# Membrane and organelle fraction proteome of hormone-starved human MCF7 cells (rows 1–226 of 1811)

MCF7 is an estrogen receptor alpha-positive human breast cancer cell line, used here after six days of estrogen deprivation followed by 18 hours of ethanol vehicle as the control condition. After hypotonic Dounce lysis and removal of a 1,000 g pellet, membranes and organelles were collected by centrifugation at 10,000 g and solubilised in SDS-containing RIPA buffer. This fraction is expected to hold mitochondria, endoplasmic reticulum and plasma membrane.

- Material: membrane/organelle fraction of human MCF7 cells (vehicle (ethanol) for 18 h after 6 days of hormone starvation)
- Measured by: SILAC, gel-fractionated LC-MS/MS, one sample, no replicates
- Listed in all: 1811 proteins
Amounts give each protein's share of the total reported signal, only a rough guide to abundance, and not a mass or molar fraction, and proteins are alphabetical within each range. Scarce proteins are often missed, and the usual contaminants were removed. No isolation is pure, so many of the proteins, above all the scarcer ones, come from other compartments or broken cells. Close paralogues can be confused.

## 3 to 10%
- ACTG1/ACTB Actin, cytoplasmic 2 — known location: cytoplasm and cytoskeleton
- H4C1 Histone H4 — known location: nucleus and chromosome
- KRT18 Keratin, type I cytoskeletal 18 — known location: nucleus and cytoplasm
- KRT8 Keratin, type II cytoskeletal 8 — known location: cytoplasm and nucleus

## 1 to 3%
- ACTN4 Alpha-actinin-4 — known location: nucleus and cytoplasm
- ANXA2/ANXA2P2 Annexin A2 — known location: secreted and extracellular space
- FLNA Filamin-A — known location: cytoplasm and cell cortex
- GANAB Neutral alpha-glucosidase AB — known location: endoplasmic reticulum and Golgi
- H2AC14/H2AC12/H2AC18/… Histone H2A type 1-J — known location: nucleus and chromosome
- H2BC9/H2BC18/H2BC13/… Histone H2B type 1-H — known location: nucleus and chromosome
- H3C15/H3-4/H3-3A/… Histone H3.2 — known location: nucleus and chromosome
- HSPA5 Endoplasmic reticulum chaperone BiP — known location: endoplasmic reticulum and melanosome
- HSPA9 Stress-70 protein, mitochondrial — known location: mitochondrion and nucleus
- HSPD1 60 kDa heat shock protein, mitochondrial — known location: mitochondrion
- KRT19 Keratin, type I cytoskeletal 19
- P4HB Protein disulfide-isomerase — known location: endoplasmic reticulum and melanosome

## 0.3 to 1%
- ACTN1 Alpha-actinin-1 — known location: cytoplasm and cytoskeleton
- AHNAK Neuroblast differentiation-associated protein AHNAK — known location: nucleus
- ANXA6 Annexin A6 — known location: cytoplasm and melanosome
- ATP1A1 Sodium/potassium-transporting ATPase subunit alpha-1 — known location: cell membrane and basolateral cell membrane
- ATP5F1A ATP synthase F(1) complex subunit alpha, mitochondrial — known location: mitochondrion and cell membrane
- ATP5F1B ATP synthase F(1) complex subunit beta, mitochondrial — known location: mitochondrion
- ATP5PO ATP synthase peripheral stalk subunit OSCP, mitochondrial — known location: mitochondrion
- CANX Calnexin — known location: endoplasmic reticulum and mitochondrion
- CFL1 Cofilin-1 — known location: nucleus and cytoplasm
- CTSD Cathepsin D — known location: lysosome and melanosome
- EEF1A1P5/EEF1A1 Putative elongation factor 1-alpha-like 3 — known location: cytoplasm
- EEF1G Elongation factor 1-gamma
- EZR Ezrin — known location: apical cell membrane and cell projection
- GNAS Guanine nucleotide-binding protein G(s) subunit alpha isoforms short — known location: cell membrane
- GNB2/GNB4 Guanine nucleotide-binding protein G(I)/G(S)/G(T) subunit beta-2 — known location: cytoplasm and perinuclear region
- H1-2 Histone H1.2 — known location: nucleus and chromosome
- H1-5 Histone H1.5 — known location: nucleus and chromosome
- HADHA Trifunctional enzyme subunit alpha, mitochondrial — known location: mitochondrion
- HMGB1/HMGB1P1 High mobility group protein B1 — known location: nucleus and chromosome
- HMGB2 High mobility group protein B2 — known location: nucleus and chromosome
- HSP90AA1 Heat shock protein HSP 90-alpha — known location: nucleus and cytoplasm
- HSP90B1 Endoplasmin — known location: endoplasmic reticulum and sarcoplasmic reticulum lumen
- HSPB1 Heat shock protein beta-1 — known location: cytoplasm and nucleus
- HSPE1 10 kDa heat shock protein, mitochondrial — known location: mitochondrion
- HYOU1 Hypoxia up-regulated protein 1 — known location: endoplasmic reticulum
- IDH2 Isocitrate dehydrogenase [NADP], mitochondrial — known location: mitochondrion
- IMMT MICOS complex subunit MIC60 — known location: mitochondrion
- IQGAP1 Ras GTPase-activating-like protein IQGAP1 — known location: cell membrane and nucleus
- LRPPRC Leucine-rich PPR motif-containing protein, mitochondrial — known location: mitochondrion and nucleus
- MDH2 Malate dehydrogenase, mitochondrial — known location: mitochondrion
- MYH9 Myosin-9 — known location: cytoplasm and cytoskeleton
- MYO1B Unconventional myosin-Ib
- MYO1C Unconventional myosin-Ic — known location: cytoplasm and nucleus
- NIBAN2 Protein Niban 2 — known location: cytoplasm and cytosol
- PHB1 Prohibitin 1 — known location: mitochondrion and nucleus
- PHB2 Prohibitin-2 — known location: mitochondrion and cytoplasm
- PPIB Peptidyl-prolyl cis-trans isomerase B — known location: virion and endoplasmic reticulum
- PRKCSH Glucosidase 2 subunit beta — known location: endoplasmic reticulum
- PRKDC DNA-dependent protein kinase catalytic subunit — known location: nucleus and nucleolus
- RAB1B/RAB1C Ras-related protein Rab-1B — known location: cytoplasm and membrane
- SLC25A5 ADP/ATP translocase 2 — known location: mitochondrion and membrane
- SPTAN1 Spectrin alpha chain, non-erythrocytic 1 — known location: cytoplasm and cytoskeleton
- TUBA1C/TUBA1A/TUBA1B/… Tubulin alpha-1C chain — known location: cytoplasm and cytoskeleton
- TUBB/TUBB2B/TUBB2A Tubulin beta chain — known location: cytoplasm and cytoskeleton
- TUFM Elongation factor Tu, mitochondrial — known location: mitochondrion
- UQCRC2 Cytochrome b-c1 complex subunit 2, mitochondrial — known location: mitochondrion
- VDAC1 Non-selective voltage-gated ion channel VDAC1 — known location: mitochondrion and cell membrane
- VDAC2 Non-selective voltage-gated ion channel VDAC2 — known location: mitochondrion and membrane
- XRCC5 X-ray repair cross-complementing protein 5 — known location: nucleus and nucleolus
- XRCC6 X-ray repair cross-complementing protein 6 — known location: nucleus and chromosome

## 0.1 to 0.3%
- ACADVL Very long-chain specific acyl-CoA dehydrogenase, mitochondrial — known location: mitochondrion
- ACO2 Aconitate hydratase, mitochondrial — known location: mitochondrion
- AGR2 Anterior gradient protein 2 homolog — known location: secreted and endoplasmic reticulum
- AGR3 Anterior gradient protein 3 — known location: endoplasmic reticulum
- AIFM1 Apoptosis-inducing factor 1, mitochondrial — known location: mitochondrion and cytoplasm
- ALCAM CD166 antigen — known location: cell membrane and cell projection
- ALDH18A1 Delta-1-pyrroline-5-carboxylate synthase — known location: mitochondrion
- ALDOA Fructose-bisphosphate aldolase A — known location: cytoplasm and myofibril
- ATP5F1C ATP synthase F(1) complex subunit gamma, mitochondrial — known location: mitochondrion
- ATP5ME ATP synthase F(0) complex subunit e, mitochondrial — known location: mitochondrion
- ATP5MG ATP synthase F(0) complex subunit g, mitochondrial — known location: mitochondrion
- ATP5PB ATP synthase peripheral stalk subunit b, mitochondrial — known location: mitochondrion
- BASP1 Brain acid soluble protein 1 — known location: cell membrane and cell projection
- BCAP31 B-cell receptor-associated protein 31 — known location: endoplasmic reticulum
- CALM3/CALM2/CALM1 Calmodulin-3 — known location: cytoplasm and cytoskeleton
- CALR Calreticulin — known location: endoplasmic reticulum and cytoplasm
- CD9 CD9 antigen — known location: cell membrane and membrane
- COX4I1 Cytochrome c oxidase subunit 4 isoform 1, mitochondrial — known location: mitochondrion
- COX5A Cytochrome c oxidase subunit 5A, mitochondrial — known location: mitochondrion
- COX6C Cytochrome c oxidase subunit 6C — known location: mitochondrion
- CPT1A Carnitine O-palmitoyltransferase 1, liver isoform — known location: mitochondrion
- CS Citrate synthase, mitochondrial — known location: mitochondrion
- CTNNA1 Catenin alpha-1 — known location: cytoplasm and cytoskeleton
- CYC1 Cytochrome c1, heme protein, mitochondrial — known location: mitochondrion
- DDOST Dolichyl-diphosphooligosaccharide--protein glycosyltransferase 48 kDa subunit — known location: endoplasmic reticulum
- DECR1 2,4-dienoyl-CoA reductase [(3E)-enoyl-CoA-producing], mitochondrial — known location: mitochondrion
- DLD Dihydrolipoyl dehydrogenase, mitochondrial — known location: mitochondrion and nucleus
- DYNC1H1 Cytoplasmic dynein 1 heavy chain 1 — known location: cytoplasm and cytoskeleton
- ECH1 Delta(3,5)-Delta(2,4)-dienoyl-CoA isomerase, mitochondrial — known location: mitochondrion and peroxisome
- ECHS1 Enoyl-CoA hydratase, mitochondrial — known location: mitochondrion
- ECI1 Enoyl-CoA delta isomerase 1, mitochondrial — known location: mitochondrion
- EEF1D Elongation factor 1-delta — known location: nucleus
- ERP29 Endoplasmic reticulum resident protein 29 — known location: endoplasmic reticulum and melanosome
- ETFA Electron transfer flavoprotein subunit alpha, mitochondrial — known location: mitochondrion
- ETFB Electron transfer flavoprotein subunit beta — known location: mitochondrion
- FASN Fatty acid synthase — known location: cytoplasm and melanosome
- FLNB Filamin-B — known location: cytoplasm and cell cortex
- GAPDH Glyceraldehyde-3-phosphate dehydrogenase — known location: cytoplasm and cytosol
- GLUD1/GLUD2 Glutamate dehydrogenase 1, mitochondrial — known location: mitochondrion and endoplasmic reticulum
- GNA13 Guanine nucleotide-binding protein subunit alpha-13 — known location: cell membrane and melanosome
- GOT2 Aspartate aminotransferase, mitochondrial — known location: mitochondrion and cell membrane
- GPD2 Glycerol-3-phosphate dehydrogenase, mitochondrial — known location: mitochondrion
- GSN Gelsolin — known location: cytoplasm and cytoskeleton
- H2AZ2/H2AZ1 Histone H2A.V — known location: nucleus and chromosome
- H2BC17/H2BC21/H2BC3/… Histone H2B type 1-O — known location: nucleus and chromosome
- HADHB Trifunctional enzyme subunit beta, mitochondrial — known location: mitochondrion and endoplasmic reticulum
- HK1 Hexokinase-1 — known location: mitochondrion and cytoplasm
- HMGB3 High mobility group protein B3 — known location: nucleus and chromosome
- HSD17B10 3-hydroxyacyl-CoA dehydrogenase type-2 — known location: mitochondrion
- HSD17B4 Peroxisomal multifunctional enzyme type 2 — known location: peroxisome
- HSP90AB1 Heat shock protein HSP 90-beta — known location: cytoplasm and melanosome
- HSPA1B/HSPA1A Heat shock 70 kDa protein 1B — known location: cytoplasm and cytoskeleton
- HSPA8 Heat shock cognate 71 kDa protein — known location: cytoplasm and melanosome
- JUP Junction plakoglobin — known location: cell junction and adherens junction
- LETM1 Mitochondrial proton/calcium exchanger protein — known location: mitochondrion
- LGALS3 Galectin-3 — known location: cytoplasm and nucleus
- LMNA Prelamin-A/C — known location: nucleus and nucleoplasm
- LSS Lanosterol synthase — known location: endoplasmic reticulum
- MOGS Mannosyl-oligosaccharide glucosidase — known location: endoplasmic reticulum
- MT-CO2 Cytochrome c oxidase subunit 2 — known location: mitochondrion
- MYH14 Myosin-14
- MYL6 Myosin light polypeptide 6
- MYO1D Unconventional myosin-Id — known location: cytoplasm and perikaryon
- MYO6 Unconventional myosin-VI — known location: Golgi and nucleus
- MYOF Myoferlin — known location: cell membrane and nucleus
- NDUFS1 NADH-ubiquinone oxidoreductase 75 kDa subunit, mitochondrial — known location: mitochondrion
- OGDH 2-oxoglutarate dehydrogenase complex component E1 — known location: mitochondrion and nucleus
- PARP1 Poly [ADP-ribose] polymerase 1 — known location: chromosome and nucleus
- PCK2 Phosphoenolpyruvate carboxykinase [GTP], mitochondrial — known location: mitochondrion
- PDIA3 Protein disulfide-isomerase A3 — known location: endoplasmic reticulum and melanosome
- PDIA4 Protein disulfide-isomerase A4 — known location: endoplasmic reticulum and melanosome
- PDIA6 Protein disulfide-isomerase A6 — known location: endoplasmic reticulum and cell membrane
- PITRM1 Presequence protease, mitochondrial — known location: mitochondrion
- PLEC Plectin — known location: cytoplasm and cytoskeleton
- POR NADPH--cytochrome P450 reductase — known location: endoplasmic reticulum
- PRDX1 Peroxiredoxin-1 — known location: cytoplasm and melanosome
- PRDX3 Thioredoxin-dependent peroxide reductase, mitochondrial — known location: mitochondrion and cytoplasm
- RAB11B Ras-related protein Rab-11B — known location: recycling endosome membrane and cytoplasmic vesicle
- RAB5C Ras-related protein Rab-5C — known location: cell membrane and early endosome membrane
- RAB6A Ras-related protein Rab-6A — known location: Golgi and cytoplasmic vesicle
- RAB7A Ras-related protein Rab-7a — known location: cytoplasmic vesicle and phagosome membrane
- RALB Ras-related protein Ral-B — known location: cell membrane and midbody
- RDX Radixin — known location: cell membrane and cytoplasm
- RPN1 Dolichyl-diphosphooligosaccharide--protein glycosyltransferase subunit 1 — known location: endoplasmic reticulum and melanosome
- S100A14 Protein S100-A14 — known location: cytoplasm
- SEC22B Vesicle-trafficking protein SEC22b — known location: endoplasmic reticulum and Golgi
- SERPINH1 Serpin H1 — known location: endoplasmic reticulum
- SFXN1 Sideroflexin-1 — known location: mitochondrion
- SLC1A5 Neutral amino acid transporter B(0) — known location: cell membrane and melanosome
- SLC25A1 Tricarboxylate transport protein, mitochondrial — known location: mitochondrion
- SLC25A11 Mitochondrial 2-oxoglutarate/malate carrier protein — known location: mitochondrion
- SLC25A24 Mitochondrial adenyl nucleotide antiporter SLC25A24 — known location: mitochondrion
- SLC25A3 Solute carrier family 25 member 3 — known location: mitochondrion
- SLC3A2 Amino acid transporter heavy chain SLC3A2 — known location: apical cell membrane and cell membrane
- SPTBN1 Spectrin beta chain, non-erythrocytic 1 — known location: cytoplasm and cytoskeleton
- SSBP1 Single-stranded DNA-binding protein, mitochondrial — known location: mitochondrion
- SSRP1 FACT complex subunit SSRP1 — known location: nucleus and nucleolus
- SUPT16H FACT complex subunit SPT16 — known location: nucleus and chromosome
- TRAP1 Heat shock protein 75 kDa, mitochondrial — known location: mitochondrion
- UBA52/RPS27A/UBB/… Ubiquitin-ribosomal protein eL40 fusion protein — known location: cytoplasm and nucleus
- UGGT1 UDP-glucose:glycoprotein glucosyltransferase 1 — known location: endoplasmic reticulum
- UQCRB Cytochrome b-c1 complex subunit 7 — known location: mitochondrion
- UQCRC1 Cytochrome b-c1 complex subunit 1, mitochondrial — known location: mitochondrion
- UQCRFS1/UQCRFS1P1 Cytochrome b-c1 complex subunit Rieske, mitochondrial — known location: mitochondrion
- YWHAE 14-3-3 protein epsilon — known location: nucleus and cytoplasm
- YWHAZ 14-3-3 protein zeta/delta — known location: cytoplasm and melanosome

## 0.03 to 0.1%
- ABHD11 sn-1-specific diacylglycerol lipase ABHD11 — known location: mitochondrion
- APEX1 DNA repair nuclease/redox regulator APEX1 — known location: nucleus and nucleolus
- APMAP Adipocyte plasma membrane-associated protein — known location: membrane
- ATAD3A ATPase family AAA domain-containing protein 3A — known location: mitochondrion
- ATP2B1 Plasma membrane calcium-transporting ATPase 1 — known location: cell membrane and basolateral cell membrane
- ATP5MK ATP synthase F(0) complex subunit k, mitochondrial — known location: mitochondrion
- ATP5PD ATP synthase peripheral stalk subunit d, mitochondrial — known location: mitochondrion
- C1QBP Complement component 1 Q subcomponent-binding protein, mitochondrial — known location: mitochondrion and nucleus
- CCDC47 PAT complex subunit CCDC47 — known location: endoplasmic reticulum and rough endoplasmic reticulum membrane
- CISD2 CDGSH iron-sulfur domain-containing protein 2 — known location: endoplasmic reticulum and mitochondrion
- CLDN3 Claudin-3 — known location: cell junction and tight junction
- CLTC Clathrin heavy chain 1 — known location: cytoplasmic vesicle membrane and membrane
- COX5B Cytochrome c oxidase subunit 5B, mitochondrial — known location: mitochondrion
- CTNND1 Catenin delta-1 — known location: cell junction and adherens junction
- CYB5R1 NADH-cytochrome b5 reductase 1 — known location: membrane
- DNAJC9 DnaJ homolog subfamily C member 9 — known location: nucleus and cytoplasm
- DPM1 Dolichol-phosphate mannosyltransferase subunit 1 — known location: endoplasmic reticulum
- ESYT1 Extended synaptotagmin-1 — known location: endoplasmic reticulum and cell membrane
- GATD3 Glutamine amidotransferase-like class 1 domain-containing protein 3, mitochondrial — known location: mitochondrion
- GSTK1 Glutathione S-transferase kappa 1 — known location: peroxisome
- IARS2 Isoleucine--tRNA ligase, mitochondrial — known location: mitochondrion
- ITGB1 Integrin beta-1 — known location: cell membrane and cell projection
- LRRC59 Leucine-rich repeat-containing protein 59 — known location: microsome membrane and endoplasmic reticulum
- MTCH2 Mitochondrial carrier homolog 2 — known location: mitochondrion
- MYH10 Myosin-10 — known location: cell projection and lamellipodium
- MYL12A/MYL12B/MYL9 Myosin regulatory light chain 12A
- NDUFB10 NADH dehydrogenase [ubiquinone] 1 beta subcomplex subunit 10 — known location: mitochondrion
- NDUFS3 NADH dehydrogenase [ubiquinone] iron-sulfur protein 3, mitochondrial — known location: mitochondrion
- NDUFS8 NADH dehydrogenase [ubiquinone] iron-sulfur protein 8, mitochondrial — known location: mitochondrion
- NME1 Nucleoside diphosphate kinase A — known location: cytoplasm and nucleus
- OPA1 Dynamin-like GTPase OPA1, mitochondrial — known location: mitochondrion
- PC Pyruvate carboxylase, mitochondrial — known location: mitochondrion
- PGAM5 Serine/threonine-protein phosphatase PGAM5, mitochondrial — known location: mitochondrion
- PPIA Peptidyl-prolyl cis-trans isomerase A — known location: cytoplasm and secreted
- PRDX4 Peroxiredoxin-4 — known location: cytoplasm and endoplasmic reticulum
- PRDX5 Peroxiredoxin-5, mitochondrial — known location: mitochondrion and cytoplasm
- RAB2A Ras-related protein Rab-2A — known location: endoplasmic reticulum and melanosome
- RAC1/RAC2 Ras-related C3 botulinum toxin substrate 1 — known location: cell membrane and melanosome
- S100A16 Protein S100-A16 — known location: nucleus and nucleolus
- SDHA Succinate dehydrogenase [ubiquinone] flavoprotein subunit, mitochondrial — known location: mitochondrion
- SEPTIN7 Septin-7 — known location: cytoplasm and chromosome
- SEPTIN9 Septin-9 — known location: cytoplasm and cytoskeleton
- SLC25A13 Electrogenic aspartate/glutamate antiporter SLC25A13, mitochondrial — known location: mitochondrion
- STOML2 Stomatin-like protein 2, mitochondrial — known location: cell membrane and mitochondrion
- THEM6 Protein THEM6 — known location: secreted
- TMED10 Transmembrane emp24 domain-containing protein 10 — known location: endoplasmic reticulum and Golgi
- TMED9 Transmembrane emp24 domain-containing protein 9 — known location: endoplasmic reticulum and Golgi
- TMX1 Thioredoxin-related transmembrane protein 1 — known location: endoplasmic reticulum and mitochondrion
- TOP1 DNA topoisomerase 1 — known location: nucleus and nucleolus
- TST Thiosulfate sulfurtransferase — known location: mitochondrion
- UBTF Nucleolar transcription factor 1 — known location: nucleus and nucleolus
- UQCR10 Cytochrome b-c1 complex subunit 9 — known location: mitochondrion
- VAPB Vesicle-associated membrane protein-associated protein B/C — known location: endoplasmic reticulum
- VCP Transitional endoplasmic reticulum ATPase — known location: cytoplasm and cytosol

Endoplasmic reticulum proteins are prominent, including BiP, protein disulfide-isomerase, calnexin, endoplasmin and the glucosidase II subunits. Mitochondrial ATP synthase, the ADP/ATP translocase, VDAC1 and the MICOS subunit MIC60 are also prominent, along with plasma membrane Na+/K+-ATPase. Keratins and core histones also rank high, so this is a mixed organelle pellet rather than a purified membrane preparation.